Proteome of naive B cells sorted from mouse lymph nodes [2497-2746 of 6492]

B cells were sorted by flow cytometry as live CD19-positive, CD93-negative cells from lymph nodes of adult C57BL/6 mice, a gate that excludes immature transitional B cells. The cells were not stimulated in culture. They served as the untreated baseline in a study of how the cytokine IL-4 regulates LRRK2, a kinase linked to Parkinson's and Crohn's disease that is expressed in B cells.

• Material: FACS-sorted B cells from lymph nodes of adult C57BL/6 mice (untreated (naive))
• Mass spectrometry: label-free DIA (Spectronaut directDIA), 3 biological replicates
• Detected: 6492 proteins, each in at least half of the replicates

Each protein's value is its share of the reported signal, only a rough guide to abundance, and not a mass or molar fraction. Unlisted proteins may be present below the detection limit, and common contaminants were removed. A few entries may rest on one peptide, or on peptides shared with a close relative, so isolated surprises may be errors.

rank	symbol	accession	abundance (ppm)
2497	Mad1l1	Q9WTX8	28
2498	Stat4	P42228	28
2499	Gga1	Q8R0H9	28
2500	Ube2v2	Q9D2M8	28
2501	Mccc1	Q99MR8	28
2502	Tbc1d17	Q8BYH7	28
2503	Sdhc	Q9CZB0	28
2504	Map2k4	P47809	28
2505	Arfrp1	Q8BXL7	28
2506	Flad1	Q8R123	28
2507	Wdr70	Q3TWF6	28
2508	Setd1a	E9PYH6	28
2509	Celf1	P28659	28
2510	Tprkb	Q8QZZ7	28
2511	Selenof	Q9ERR7	28
2512	Bphl	Q8R164	28
2513	Tle3	Q08122	28
2514	Phf2	Q9WTU0	28
2515	Rragb	Q6NTA4	28
2516	Pum2	Q80U58	28
2517	Znf593	Q9DB42	28
2518	Irf3	P70671	28
2519	Ddx52	Q8K301	28
2520	Saal1	Q9D2C2	28
2521	Prpf38a	Q4FK66	28
2522	Gspt2	Q149F3	28
2523	Psd4	Q8BLR5	28
2524	Itga4	Q00651	27
2525	Ctps1	P70698	27
2526	Lims1	Q99JW4	27
2527	Smpd4	Q6ZPR5	27
2528	Xrcc1	Q60596	27
2529	Fdps	Q920E5	27
2530	Trpv2	Q9WTR1	27
2531	Tbc1d20	Q9D9I4	27
2532	Utp23	Q9CX11	27
2533	Synrg	Q5SV85	27
2534	Denr	Q9CQJ6	27
2535	Vav2	Q60992	27
2536	Krr1	Q8BGA5	27
2537	Becn1	O88597	27
2538	Ppip5k2	Q6ZQB6	27
2539	Tktl2	Q9D4D4	27
2540	Icam2	P35330	27
2541	Epsti1	Q8VDI1	27
2542	Prkrip1	Q9CWV6	27
2543	Usp3	Q91W36	27
2544	Eif2b4	Q61749	27
2545	Tsg101	Q61187	27
2546	Tial1	P70318	27
2547	Ctsd	P18242	27
2548	Zranb2	Q9R020	27
2549	Sdf2l1	Q9ESP1	27
2550	Psmg1	Q9JK23	27
2551	Dtx3l	Q3UIR3	27
2552	Scrib	Q80U72	27
2553	Ipo4	Q8VI75	27
2554	Osbpl5	Q9ER64	27
2555	Ripk3	Q9QZL0	27
2556	Gsk3b	Q9WV60	27
2557	Ndufc2	Q9CQ54	27
2558	Pfkfb4	Q6DTY7	26
2559	Suds3	Q8BR65	26
2560	Vps51	Q3UVL4	26
2561	Nme3	Q9WV85	26
2562	Krt19	P19001	26
2563	Ubl5	Q9EPV8	26
2564	Med16	Q6PGF3	26
2565	Pin1	Q9QUR7	26
2566	Clip1	Q922J3	26
2567	Mpdu1	Q9R0Q9	26
2568	Srp9	P49962	26
2569	Polr1a	O35134	26
2570	Araf	P04627	26
2571	Alkbh5	Q3TSG4	26
2572	Tut7	Q5BLK4	26
2573	Cnot9	Q9JKY0	26
2574	Skic3	F8VPK0	26
2575	Glrx	Q9QUH0	26
2576	Q6PIU9	Q6PIU9	26
2577	Phykpl	Q8R1K4	26
2578	Bms1	Q6PGF5	26
2579	Ppif	Q99KR7	26
2580	Scrn2	Q8VCA8	26
2581	Ech1	O35459	26
2582	Aatf	Q9JKX4	26
2583	Vwa8	Q8CC88	26
2584	Inpp1	P49442	26
2585	Cox5b	P19536	26
2586	Ddx24	Q9ESV0	26
2587	Derpc	P0CG14	26
2588	Rbm4	Q8C7Q4	26
2589	Lrrc40	Q9CRC8	26
2590	Fn3krp	Q8K274	26
2591	Pdpr	Q7TSQ8	26
2592	Dmap1	Q9JI44	26
2593	Cep250	Q60952	26
2594	Tnfaip3	Q60769	26
2595	Ppp3cb	P48453	26
2596	Elmo2	Q8BHL5	26
2597	Ero1a	Q8R180	26
2598	Ptpn23	Q6PB44	26
2599	Ppp1r10	Q80W00	26
2600	Pacsin1	Q61644	26
2601	Wdr37	Q8CBE3	26
2602	Vta1	Q9CR26	26
2603	Snx17	Q8BVL3	26
2604	Atad1	Q9D5T0	26
2605	Cactin	Q9CS00	26
2606	Rcl1	Q9JJT0	26
2607	Nbas	E9Q411	26
2608	Tfeb	Q9R210	26
2609	Kdm5a	Q3UXZ9	25
2610	Nbn	Q9R207	25
2611	Strn4	P58404	25
2612	Ylpm1	Q9R0I7	25
2613	Men1	O88559	25
2614	Rtn4	Q99P72	25
2615	Rdh11	Q9QYF1	25
2616	Ada	P03958	25
2617	Spryd4	Q91WK1	25
2618	Eloa	Q8CB77	25
2619	Ints5	Q8CHT3	25
2620	Rabgap1	A2AWA9	25
2621	Sema4b	Q62179	25
2622	Ap3m1	Q9JKC8	25
2623	Xpot	Q9CRT8	25
2624	Prdm2	A2A7B5	25
2625	Mia2	Q91ZV0	25
2626	Hdhd5	Q91WM2	25
2627	Dhx58	Q99J87	25
2628	Sec62	Q8BU14	25
2629	Gfm1	Q8K0D5	25
2630	Snx30	Q8CE50	25
2631	Sugp1	Q8CH02	25
2632	Terf2ip	Q91VL8	25
2633	Brcc3	P46737	25
2634	Spr	Q64105	25
2635	Mrps30	Q9D0G0	25
2636	Isg20	Q9JL16	25
2637	Mrpl37	Q921S7	25
2638	Ilvbl	Q8BU33	25
2639	Eif2d	Q61211	25
2640	Wdr26	Q8C6G8	25
2641	Rrm1	P07742	25
2642	Prkdc	P97313	25
2643	Pus7	Q91VU7	25
2644	Trappc12	Q8K2L8	25
2645	Fto	Q8BGW1	25
2646	Irf4	Q64287	25
2647	Mtpn	P62774	25
2648	Nifk	Q91VE6	25
2649	Tbcc	Q8VCN9	25
2650	S100a11	P50543	25
2651	Suz12	Q80U70	25
2652	Wdr74	Q8VCG3	25
2653	Zmym2	Q9CU65	25
2654	Amdhd2	Q8JZV7	25
2655	Utp4	Q8R2N2	25
2656	Chm	Q9QXG2	25
2657	P01654	P01654	25
2658	Dcaf8	Q8N7N5	25
2659	Mtmr6	Q8VE11	25
2660	Engase	Q8BX80	25
2661	Cep170	Q6A065	25
2662	Nt5c2	Q3V1L4	25
2663	Hcfc2	Q9D968	25
2664	Hdac10	Q6P3E7	25
2665	Grwd1	Q810D6	25
2666	Eif2b3	B1AUN2	25
2667	Aarsd1	Q3THG9	25
2668	Qrich1	Q3UA37	25
2669	Clns1a	Q61189	24
2670	Ythdf3	Q8BYK6	24
2671	Acsl1	P41216	24
2672	Cryzl1	Q921W4	24
2673	Nol7	Q9D7Z3	24
2674	Nfrkb	Q6PIJ4	24
2675	Txnrd2	Q9JLT4	24
2676	Nudcd1	Q6PIP5	24
2677	Hat1	Q8BY71	24
2678	Chlsn	Q9CXL3	24
2679	Urod	P70697	24
2680	Aldoc	P05063	24
2681	Magt1	Q9CQY5	24
2682	Rbm19	Q8R3C6	24
2683	Ercc4	Q9QZD4	24
2684	Irf2bpl	Q8K3X4	24
2685	Trappc3	O55013	24
2686	Sap130	Q8BIH0	24
2687	Xpo4	Q9ESJ0	24
2688	Fam136a	Q9CR98	24
2689	Irak4	Q8R4K2	24
2690	Diablo	Q9JIQ3	24
2691	Ppp4r1	Q8K2V1	24
2692	Ptrh2	Q8R2Y8	24
2693	Creld2	Q9CYA0	24
2694	Pwp1	Q99LL5	24
2695	Prorsd1	Q9D820	24
2696	Dap3	Q9ER88	24
2697	Nubp2	Q9R061	24
2698	Trappc6b	Q9D289	24
2699	Sdad1	Q80UZ2	24
2700	Hsdl2	Q2TPA8	24
2701	Ythdc1	E9Q5K9	24
2702	Pwp2	Q8BU03	24
2703	Ccdc50	Q810U5	24
2704	Ube4a	E9Q735	24
2705	Vps4a	Q8VEJ9	24
2706	Fcgr2	P08101	24
2707	Scaf8	Q6DID3	24
2708	Snap23	O09044	24
2709	Ccdc124	Q9D8X2	24
2710	Gm2a	Q60648	24
2711	Ints6	Q6PCM2	24
2712	Rpa3	Q9CQ71	24
2713	Odf2	A3KGV1	24
2714	Mlycd	Q99J39	24
2715	Pag1	Q3U1F9	24
2716	Fmr1	P35922	24
2717	Cnot3	Q8K0V4	24
2718	Gmeb1	Q9JL60	24
2719	Hexa	P29416	24
2720	Nol11	Q8BJW5	24
2721	Nol10	Q5RJG1	24
2722	Ppp2r5c	Q60996	24
2723	Mtx1	P47802	24
2724	Mettl26	Q9DCS2	24
2725	Micos13	Q8R404	24
2726	Dbr1	Q923B1	24
2727	Trmt5	Q9D0C4	23
2728	Mgat1	P27808	23
2729	Tf	Q921I1	23
2730	Hars2	Q99KK9	23
2731	Igf2r	Q07113	23
2732	Zc3hc1	Q80YV2	23
2733	Rala	P63321	23
2734	Gfm2	Q8R2Q4	23
2735	Arhgap27	A2AB59	23
2736	Tprg1l	Q9DBS2	23
2737	Kat8	Q9D1P2	23
2738	Cenpc	P49452	23
2739	Atp6v0a1	Q9Z1G4	23
2740	Ripk1	Q60855	23
2741	Clec2d	Q91V08	23
2742	Rnf31	Q924T7	23
2743	Wipi2	Q80W47	23
2744	Itgb7	P26011	23
2745	Dcp1a	Q91YD3	23
2746	Rnf2	Q9CQJ4	23